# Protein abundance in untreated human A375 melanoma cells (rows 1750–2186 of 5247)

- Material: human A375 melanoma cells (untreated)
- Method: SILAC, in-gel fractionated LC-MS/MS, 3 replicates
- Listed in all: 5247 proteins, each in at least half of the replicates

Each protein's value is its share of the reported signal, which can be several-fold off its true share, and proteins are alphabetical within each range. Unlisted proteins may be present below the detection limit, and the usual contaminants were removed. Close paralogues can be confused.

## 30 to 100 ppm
Symbol	Name
AAAS	Aladin
AACS	Acetoacetyl-CoA synthetase
AARSD1	Alanyl-tRNA editing protein Aarsd1
ABCD3	ATP-binding cassette sub-family D member 3
ABCF3	ATP-binding cassette sub-family F member 3
ABHD12	Lysophosphatidylserine lipase ABHD12
ABI2	Abl interactor 2
ACADSB	Short/branched chain specific acyl-CoA dehydrogenase, mitochondrial
ACSS2	Acetyl-coenzyme A synthetase, cytoplasmic
ADO	2-aminoethanethiol dioxygenase
AK4	Adenylate kinase 4, mitochondrial
AK6	Adenylate kinase isoenzyme 6
AKT3	RAC-gamma serine/threonine-protein kinase
ALG1	Chitobiosyldiphosphodolichol beta-mannosyltransferase
APOO	MICOS complex subunit MIC26
AQR	RNA helicase aquarius
ARHGAP5	Rho GTPase-activating protein 5
ARHGEF7	Rho guanine nucleotide exchange factor 7
ARMC6	Armadillo repeat-containing protein 6
ARMT1	Damage-control phosphatase ARMT1
ARPC5L	Actin-related protein 2/3 complex subunit 5-like protein
ASL	Argininosuccinate lyase
ATG7	Ubiquitin-like modifier-activating enzyme ATG7
ATP2B4	Plasma membrane calcium-transporting ATPase 4
ATP6AP1	V-type proton ATPase subunit S1
ATP6V0A1	V-type proton ATPase 116 kDa subunit a 1
ATP6V0D1	V-type proton ATPase subunit d 1
AUP1	Lipid droplet-regulating VLDL assembly factor AUP1
B2M	Beta-2-microglobulin
BCAS2	Pre-mRNA-splicing factor SPF27
BOP1	Ribosome biogenesis protein BOP1
BTF3L4	Transcription factor BTF3 homolog 4
BYSL	Bystin
C11orf98	Uncharacterized protein C11orf98
CAB39	Calcium-binding protein 39
CARS2	Probable cysteine--tRNA ligase, mitochondrial
CASP8	Caspase-8
CC2D1A	Coiled-coil and C2 domain-containing protein 1A
CCDC6	Coiled-coil domain-containing protein 6
CD47	Leukocyte surface antigen CD47
CD59	CD59 glycoprotein
CDC73	Parafibromin
CDK2	Cyclin-dependent kinase 2
CDK5RAP3	CDK5 regulatory subunit-associated protein 3
CDK6	Cyclin-dependent kinase 6
CELF1	CUGBP Elav-like family member 1
CEMIP2	Cell surface hyaluronidase CEMIP2
CEP170	Centrosomal protein of 170 kDa
CFAP20	Cilia- and flagella-associated protein 20
CFL2	Cofilin-2
CHLSN	Protein cholesin
CHMP5	Charged multivesicular body protein 5
CIRBP	Cold-inducible RNA-binding protein
CMBL	Carboxymethylenebutenolidase homolog
CMSS1	Protein CMSS1
COA3	Cytochrome c oxidase assembly factor 3 homolog, mitochondrial
COPS3	COP9 signalosome complex subunit 3
COPS8	COP9 signalosome complex subunit 8
CORO2B	Coronin-2B
COX20	Cytochrome c oxidase assembly protein COX20, mitochondrial
CPNE1	Copine-1
CPSF1	Cleavage and polyadenylation specificity factor subunit 1
CPSF3	Cleavage and polyadenylation specificity factor subunit 3
CPSF7	Cleavage and polyadenylation specificity factor subunit 7
CRKL	Crk-like protein
CRNKL1	Crooked neck-like protein 1
CSTF2	Cleavage stimulation factor subunit 2
CTHRC1	Collagen triple helix repeat-containing protein 1
CUL3	Cullin-3
CYB5A	Cytochrome b5
DCTPP1	dCTP pyrophosphatase 1
DDX56	Probable ATP-dependent RNA helicase DDX56
DECR1	2,4-dienoyl-CoA reductase [(3E)-enoyl-CoA-producing], mitochondrial
DHODH	Dihydroorotate dehydrogenase (quinone), mitochondrial
DHX29	ATP-dependent RNA helicase DHX29
DHX36	ATP-dependent DNA/RNA helicase DHX36
DNAJA3	DnaJ homolog subfamily A member 3, mitochondrial
DNPH1	5-hydroxymethyl-dUMP N-hydrolase
DPM1	Dolichol-phosphate mannosyltransferase subunit 1
DPP9	Dipeptidyl peptidase 9
DRG2	Developmentally-regulated GTP-binding protein 2
DUSP3	Dual specificity protein phosphatase 3
EBNA1BP2	Probable rRNA-processing protein EBP2
ECHDC1	Ethylmalonyl-CoA decarboxylase
EDF1	Endothelial differentiation-related factor 1
EIF2AK2	Interferon-induced, double-stranded RNA-activated protein kinase
EIF2AK4	eIF-2-alpha kinase GCN2
EIF2B2	Translation initiation factor eIF2B subunit beta
EIF2B3	Translation initiation factor eIF2B subunit gamma
EIF2B4	Translation initiation factor eIF2B subunit delta
EIF2B5	Translation initiation factor eIF2B subunit epsilon
EIF2D	Eukaryotic translation initiation factor 2D
EIF4A2	Eukaryotic initiation factor 4A-II
EMC7	Endoplasmic reticulum membrane protein complex subunit 7
EMG1	Ribosomal RNA small subunit methyltransferase NEP1
EML4	Echinoderm microtubule-associated protein-like 4
EPHA2	Ephrin type-A receptor 2
EXOSC10	Exosome complex component 10
FAM120A	Constitutive coactivator of PPAR-gamma-like protein 1
FDFT1	Squalene synthase
FERMT2	Fermitin family homolog 2
FTH1	Ferritin heavy chain
G3BP2	Ras GTPase-activating protein-binding protein 2
GAPVD1	GTPase-activating protein and VPS9 domain-containing protein 1
GBA1	Lysosomal acid glucosylceramidase
GCDH	Glutaryl-CoA dehydrogenase, mitochondrial
GET4	Golgi to ER traffic protein 4 homolog
GLB1	Beta-galactosidase
GLG1	Golgi apparatus protein 1
GNG12	Guanine nucleotide-binding protein G(I)/G(S)/G(O) subunit gamma-12
GNL2	Nucleolar GTP-binding protein 2
GPATCH4	G patch domain-containing protein 4
GRIPAP1	GRIP1-associated protein 1
GRWD1	Glutamate-rich WD repeat-containing protein 1
GSK3B	Glycogen synthase kinase-3 beta
GSTM3	Glutathione S-transferase Mu 3
GUK1	Guanylate kinase
H2BC21/H2BC3/H2BC17/…	Histone H2B type 2-E
HDAC1	Histone deacetylase 1
HDDC2	5'-deoxynucleotidase HDDC2
HDGFL2	Hepatoma-derived growth factor-related protein 2
HEBP2	Heme-binding protein 2
HGH1	Protein HGH1 homolog
HLA-DRA	HLA class II histocompatibility antigen, DR alpha chain
HMBS	Porphobilinogen deaminase
HP1BP3	Heterochromatin protein 1-binding protein 3
HSPA14	Heat shock 70 kDa protein 14
HTATSF1	17S U2 SnRNP complex component HTATSF1
IDH3G	Isocitrate dehydrogenase [NAD] subunit gamma, mitochondrial
IDI1	Isopentenyl-diphosphate Delta-isomerase 1
IGSF8	Immunoglobulin superfamily member 8
IKBKB	Inhibitor of nuclear factor kappa-B kinase subunit beta
ILK	Scaffold protein ILK
INPPL1	Phosphatidylinositol 3,4,5-trisphosphate 5-phosphatase 2
IQGAP2	Ras GTPase-activating-like protein IQGAP2
ISOC2	Isochorismatase domain-containing protein 2
IST1	IST1 homolog
ITGA2	Integrin alpha-2
ITGB5	Integrin beta-5
ITPRID2	Protein ITPRID2
KDM1A	Lysine-specific histone demethylase 1A
KDSR	3-ketodihydrosphingosine reductase
KIF4A	Chromosome-associated kinesin KIF4A
KIFBP	KIF-binding protein
KPNA4	Importin subunit alpha-3
KRR1	KRR1 small subunit processome component homolog
LAMTOR1	Ragulator complex protein LAMTOR1
LANCL1	Glutathione S-transferase LANCL1
LARP7	La-related protein 7
LARS2	Leucine--tRNA ligase, mitochondrial
LDLR	Low-density lipoprotein receptor
LEO1	RNA polymerase-associated protein LEO1
LNPEP	Leucyl-cystinyl aminopeptidase
LRP1B	Low-density lipoprotein receptor-related protein 1B
LZIC	Protein LZIC
MAIP1	m-AAA protease-interacting protein 1, mitochondrial
MAPK3	Mitogen-activated protein kinase 3
MAPRE3	Microtubule-associated protein RP/EB family member 3
MARCKS	Myristoylated alanine-rich C-kinase substrate
MEMO1	Protein MEMO1
MEPCE	7SK snRNA methylphosphate capping enzyme
MGST3	Glutathione S-transferase 3, mitochondrial
MIA3	Transport and Golgi organization protein 1 homolog
MMP14	Matrix metalloproteinase-14
MPDU1	Mannose-P-dolichol utilization defect 1 protein
MPI	Mannose-6-phosphate isomerase
MPST	3-mercaptopyruvate sulfurtransferase
MRC2	C-type mannose receptor 2
MRE11	Double-strand break repair protein MRE11
MRPL21	Large ribosomal subunit protein bL21m
MRPL3	Large ribosomal subunit protein uL3m
MRPL38	Large ribosomal subunit protein mL38
MRPL41	Large ribosomal subunit protein mL41
MRPL49	Large ribosomal subunit protein mL49
MRPS14	Small ribosomal subunit protein uS14m
MRPS15	Small ribosomal subunit protein uS15m
MRPS17	Small ribosomal subunit protein uS17m
MRPS18B	Small ribosomal subunit protein mS40
MRPS25	Small ribosomal subunit protein mS25
MRPS31	Small ribosomal subunit protein mS31
MRPS6	Small ribosomal subunit protein bS6m
MSTO1	Protein misato homolog 1
MTOR	Serine/threonine-protein kinase mTOR
MTX2	Metaxin-2
MYO1B	Unconventional myosin-Ib
MYO6	Unconventional myosin-VI
MYO9B	Unconventional myosin-IXb
NAA38	N-alpha-acetyltransferase 38, NatC auxiliary subunit
NCAPH	Condensin complex subunit 2
NCBP1	Nuclear cap-binding protein subunit 1
NCDN	Neurochondrin
NDUFA12	NADH dehydrogenase [ubiquinone] 1 alpha subcomplex subunit 12
NDUFA2	NADH dehydrogenase [ubiquinone] 1 alpha subcomplex subunit 2
NDUFA8	NADH dehydrogenase [ubiquinone] 1 alpha subcomplex subunit 8
NDUFAF2	NADH dehydrogenase [ubiquinone] 1 alpha subcomplex assembly factor 2
NDUFAF3	NADH dehydrogenase [ubiquinone] 1 alpha subcomplex assembly factor 3
NDUFAF4	NADH dehydrogenase [ubiquinone] 1 alpha subcomplex assembly factor 4
NDUFC2/NDUFC2-KCTD14	NADH dehydrogenase [ubiquinone] 1 subunit C2
NDUFS5	NADH dehydrogenase [ubiquinone] iron-sulfur protein 5
NDUFS6	NADH dehydrogenase [ubiquinone] iron-sulfur protein 6, mitochondrial
NDUFS8	NADH dehydrogenase [ubiquinone] iron-sulfur protein 8, mitochondrial
NHERF2	Na(+)/H(+) exchange regulatory cofactor NHE-RF2
NIF3L1	NIF3-like protein 1
NMD3	60S ribosomal export protein NMD3
NOB1	RNA-binding protein NOB1
NOP16	Nucleolar protein 16
NOSIP	Nitric oxide synthase-interacting protein
NRBP1	Nuclear receptor-binding protein
NSDHL	Sterol-4-alpha-carboxylate 3-dehydrogenase, decarboxylating
NSUN5	28S rRNA (cytosine-C(5))-methyltransferase
NTPCR	Cancer-related nucleoside-triphosphatase
NUCB1	Nucleobindin-1
NUCB2	Nucleobindin-2
NUFIP2	FMR1-interacting protein NUFIP2
NUP107	Nuclear pore complex protein Nup107
NUP153	Nuclear pore complex protein Nup153
NUP88	Nuclear pore complex protein Nup88
NUP98	Nuclear pore complex protein Nup98-Nup96
NXF1	Nuclear RNA export factor 1
OSBPL10	Oxysterol-binding protein-related protein 10
OSBPL8	Oxysterol-binding protein-related protein 8
OSTC	Oligosaccharyltransferase complex subunit OSTC
PACSIN3	Protein kinase C and casein kinase substrate in neurons protein 3
PAFAH1B3	Platelet-activating factor acetylhydrolase IB subunit alpha1
PAPOLA	Poly(A) polymerase alpha
PARP4	Protein mono-ADP-ribosyltransferase PARP4
PARVA	Alpha-parvin
PBK	Lymphokine-activated killer T-cell-originated protein kinase
PDHX	Pyruvate dehydrogenase protein X component, mitochondrial
PDXK	Pyridoxal kinase
PDXP	Chronophin
PEF1	Peflin
PELO	Protein pelota homolog
PELP1	Proline-, glutamic acid- and leucine-rich protein 1
PEX19	Peroxisomal biogenesis factor 19
PFDN6	Prefoldin subunit 6
PGRMC2	Membrane-associated progesterone receptor component 2
PIGS	GPI-anchor transamidase component PIGS
PIH1D1	PIH1 domain-containing protein 1
PIK3R4	Phosphoinositide 3-kinase regulatory subunit 4
PIN4	Peptidyl-prolyl cis-trans isomerase NIMA-interacting 4
PNPO	Pyridoxine-5'-phosphate oxidase
POLR1A	DNA-directed RNA polymerase I subunit RPA1
POLR2A	DNA-directed RNA polymerase II subunit RPB1
POLR2E	DNA-directed RNA polymerases I, II, and III subunit RPABC1
PON2	Serum paraoxonase/arylesterase 2
POP1	Ribonucleases P/MRP protein subunit POP1
PPCS	Phosphopantothenate--cysteine ligase
PPIL4	Peptidyl-prolyl cis-trans isomerase-like 4
PPP1R7	Protein phosphatase 1 regulatory subunit 7
PPP3CA	Protein phosphatase 3 catalytic subunit alpha
PPP4C	Serine/threonine-protein phosphatase 4 catalytic subunit
PRAF2	PRA1 family protein 2
PREB	Guanine nucleotide-exchange factor SEC12
PRKAG1	5'-AMP-activated protein kinase subunit gamma-1
PRPF3	U4/U6 small nuclear ribonucleoprotein Prp3
PRPF31	U4/U6 small nuclear ribonucleoprotein Prp31
PRPF4	U4/U6 small nuclear ribonucleoprotein Prp4
PRPS1	Ribose-phosphate pyrophosphokinase 1
PRPSAP2	Phosphoribosyl pyrophosphate synthase-associated protein 2
PRRC2A	Protein PRRC2A
PSIP1	PC4 and SFRS1-interacting protein
PSME3IP1	PSME3-interacting protein
PSMG3	Proteasome assembly chaperone 3
PTPN12	Tyrosine-protein phosphatase non-receptor type 12
PTRH2	Peptidyl-tRNA hydrolase 2, mitochondrial
PYCR2	Pyrroline-5-carboxylate reductase 2
PYCR3	Pyrroline-5-carboxylate reductase 3
RAB35	Ras-related protein Rab-35
RAB5A	Ras-related protein Rab-5A
RABGGTB	Geranylgeranyl transferase type-2 subunit beta
RAE1	mRNA export factor RAE1
RALA	Ras-related protein Ral-A
RANBP3	Ran-binding protein 3
RBM10	RNA-binding protein 10
RBX1	E3 ubiquitin-protein ligase RBX1
RCN3	Reticulocalbin-3
RETSAT	All-trans-retinol 13,14-reductase
RFC2	Replication factor C subunit 2
RHOG	Rho-related GTP-binding protein RhoG
RHOT2	Mitochondrial Rho GTPase 2
RIC8A	Chaperone Ric-8A
RMDN1	Regulator of microtubule dynamics protein 1
RMDN3	Regulator of microtubule dynamics protein 3
RPA2	Replication protein A 32 kDa subunit
RPL37A	Large ribosomal subunit protein eL43
RPP30	Ribonuclease P protein subunit p30
RPS27L	Ribosomal protein eS27-like
RRM2	Ribonucleoside-diphosphate reductase subunit M2
RTCA	RNA 3'-terminal phosphate cyclase
RTF1	RNA polymerase-associated protein RTF1 homolog
SARS2	Serine--tRNA ligase, mitochondrial
SCAMP2	Secretory carrier-associated membrane protein 2
SCFD1	Sec1 family domain-containing protein 1
SCPEP1	Retinoid-inducible serine carboxypeptidase
SDCBP	Syntenin-1
SEC14L2	SEC14-like protein 2
SEPTIN10	Septin-10
SH3BGRL	Adapter SH3BGRL
SHC1	SHC-transforming protein 1
SHMT1	Serine hydroxymethyltransferase, cytosolic
SIGMAR1	Sigma non-opioid intracellular receptor 1
SLC12A2	Solute carrier family 12 member 2
SLC25A20	Mitochondrial carnitine/acylcarnitine carrier protein
SLC25A24	Mitochondrial adenyl nucleotide antiporter SLC25A24
SLC26A2	Sulfate transporter
SLC38A2	Sodium-coupled neutral amino acid symporter 2
SLC4A7	Sodium bicarbonate cotransporter 3
SLC67A1	Solute carrier family 67 member A1
SLC7A1	High affinity cationic amino acid transporter 1
SMAP	Small acidic protein
SMARCE1	SWI/SNF-related matrix-associated actin-dependent regulator of chromatin subfamily E member 1
SMG1	Serine/threonine-protein kinase SMG1
SMU1	WD40 repeat-containing protein SMU1
SNU13	NHP2-like protein 1
SNX6	Sorting nexin-6
SNX8	Sorting nexin-8
SNX9	Sorting nexin-9
SOAT1	Sterol O-acyltransferase 1
SOX10	Transcription factor SOX-10
SPART	Spartin
SPRYD4	SPRY domain-containing protein 4
SRC	Proto-oncogene tyrosine-protein kinase Src
SRPK1	SRSF protein kinase 1
STRA6	Receptor for retinol uptake STRA6
SUN2	SUN domain-containing protein 2
SUPV3L1	ATP-dependent RNA helicase SUPV3L1, mitochondrial
SYMPK	Symplekin
SYPL1	Synaptophysin-like protein 1
TBC1D9B	TBC1 domain family member 9B
TBL1XR1	F-box-like/WD repeat-containing protein TBL1XR1
TBXAS1	Thromboxane-A synthase
TES	Testin
TFB1M	Dimethyladenosine transferase 1, mitochondrial
TFB2M	Dimethyladenosine transferase 2, mitochondrial
THEM4	Acyl-coenzyme A thioesterase THEM4
THEM6	Protein THEM6
TM9SF2	Transmembrane 9 superfamily member 2
TM9SF4	Transmembrane 9 superfamily member 4
TMEM167A	Protein kish-A
TMSB10	Thymosin beta-10
TNKS1BP1	182 kDa tankyrase-1-binding protein
TOM1	Target of Myb1 membrane trafficking protein
TOMM20	Mitochondrial import receptor subunit TOM20 homolog
TPD52L1	Tumor protein D53
TPM2	Tropomyosin beta chain
TPP1	Tripeptidyl-peptidase 1
TRNT1	CCA tRNA nucleotidyltransferase 1, mitochondrial
TST	Thiosulfate sulfurtransferase
TUBA1C	Tubulin alpha-1C chain
TUBGCP3	Gamma-tubulin complex component 3
TXNDC9	Thioredoxin domain-containing protein 9
UBA5	Ubiquitin-like modifier-activating enzyme 5
UBE2O	(E3-independent) E2 ubiquitin-conjugating enzyme
UBE4B	Ubiquitin conjugation factor E4 B
UBL4A	Ubiquitin-like protein 4A
UBTF	Nucleolar transcription factor 1
UCK2	Uridine-cytidine kinase 2
USP15	Ubiquitin carboxyl-terminal hydrolase 15
USP39	Ubiquitin carboxyl-terminal hydrolase 39
UTP25	U3 small nucleolar RNA-associated protein 25 homolog
VAMP7	Vesicle-associated membrane protein 7
VPS13C	Intermembrane lipid transfer protein VPS13C
VPS4A	Vacuolar protein sorting-associated protein 4A
WASHC5	WASH complex subunit 5
WBP2	WW domain-binding protein 2
WDR12	Ribosome biogenesis protein WDR12
WDR18	WD repeat-containing protein 18
WDR5	WD repeat-containing protein 5
YLPM1	YLP motif-containing protein 1
YME1L1	ATP-dependent zinc metalloprotease YME1L1
ZC3HAV1	Zinc finger CCCH-type antiviral protein 1
ZNF622	Cytoplasmic 60S subunit biogenesis factor ZNF622
ZNRD2	Protein ZNRD2
ZRANB2	Zinc finger Ran-binding domain-containing protein 2

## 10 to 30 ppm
Symbol	Protein name
AASDHPPT	L-aminoadipate-semialdehyde dehydrogenase-phosphopantetheinyl transferase
ADPRS	ADP-ribosylhydrolase ARH3
AP1S1	AP-1 complex subunit sigma-1A
ARMC1	Armadillo repeat-containing protein 1
ATAD1	Outer mitochondrial transmembrane helix translocase
ATP5MJ	ATP synthase F(0) complex subunit j, mitochondrial
ATP6AP2	Renin receptor
BPNT2	Golgi-resident adenosine 3',5'-bisphosphate 3'-phosphatase
CD74	HLA class II histocompatibility antigen gamma chain
COL6A1	Collagen alpha-1(VI) chain
CUL7	Cullin-7
DDRGK1	DDRGK domain-containing protein 1
DDX47	Probable ATP-dependent RNA helicase DDX47
DERA	Deoxyribose-phosphate aldolase
DNAJC11	DnaJ homolog subfamily C member 11
DYNC1LI2	Cytoplasmic dynein 1 light intermediate chain 2
DYNLL2	Dynein light chain 2, cytoplasmic
EIF1AD	Probable RNA-binding protein EIF1AD
ELOVL1	Very long chain fatty acid elongase 1
EMC2	ER membrane protein complex subunit 2
EXOSC3	Exosome complex component RRP40
GATAD2B	Transcriptional repressor p66-beta
GCLM	Glutamate--cysteine ligase regulatory subunit
HBS1L	HBS1-like protein
HTATIP2	Protein HTATIP2
ILVBL	2-hydroxyacyl-CoA lyase 2
INTS1	Integrator complex subunit 1
MICALL1	MICAL-like protein 1
MRPL16	Large ribosomal subunit protein uL16m
MRPL28	Large ribosomal subunit protein bL28m
MRPL40	Large ribosomal subunit protein mL40
MRPL45	Large ribosomal subunit protein mL45
MRPS10	Small ribosomal subunit protein uS10m
NDUFB5	NADH dehydrogenase [ubiquinone] 1 beta subcomplex subunit 5, mitochondrial
NHERF1	Na(+)/H(+) exchange regulatory cofactor NHE-RF1
NUDT1	Oxidized purine nucleoside triphosphate hydrolase
NUP54	Nucleoporin p54
PDXDC1	Pyridoxal-dependent decarboxylase domain-containing protein 1
PLS1	Plastin-1
PPIC	Peptidyl-prolyl cis-trans isomerase C
PPP1R12A	Protein phosphatase 1 regulatory subunit 12A
PPP4R1	Serine/threonine-protein phosphatase 4 regulatory subunit 1
PRRC1	Protein PRRC1
PTGES2	Prostaglandin E synthase 2
PVR	Poliovirus receptor
RFC5	Replication factor C subunit 5
RHOC	Rho-related GTP-binding protein RhoC
RNF20	E3 ubiquitin-protein ligase BRE1A
RNF40	E3 ubiquitin-protein ligase BRE1B
SEC24D	Protein transport protein Sec24D
SMARCB1	SWI/SNF-related matrix-associated actin-dependent regulator of chromatin subfamily B member 1
SRSF10	Serine/arginine-rich splicing factor 10
STARD9	StAR-related lipid transfer protein 9
SUPT6H	Transcription elongation factor SPT6
TACO1	Translational activator of cytochrome c oxidase 1
TATDN1	Deoxyribonuclease TATDN1
TMED5	Transmembrane emp24 domain-containing protein 5
TRAM1	Translocating chain-associated membrane protein 1
TXN2	Thioredoxin, mitochondrial
UROD	Uroporphyrinogen decarboxylase
WBP11	WW domain-binding protein 11
ZW10	Centromere/kinetochore protein zw10 homolog